**XP_020934292.1, staphylococcal nuclease domain-containing protein 1 in Sus scrofa**

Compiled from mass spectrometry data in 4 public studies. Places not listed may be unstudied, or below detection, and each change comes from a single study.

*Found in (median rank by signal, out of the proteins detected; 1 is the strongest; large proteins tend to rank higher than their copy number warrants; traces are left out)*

* mandibular alveolar bone — #130 of 400 (1 study)
* maxillary alveolar bone — #150 of 430 (1 study)
* muscle satellite cells — #370 of 2700 (1 study)
* heart — #530 of 1700 (1 study)
* skeletal muscle — #810 of 2100 (1 study)
* skeletal muscle (thigh) — #830 of 1700 (1 study)
* skeletal muscle (upper arm) — #830 of 1600 (1 study)

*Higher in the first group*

* skeletal muscle of domestic pigs; DMD exon 52 deletion vs wild type, younger than 1 week: 13× (n=4)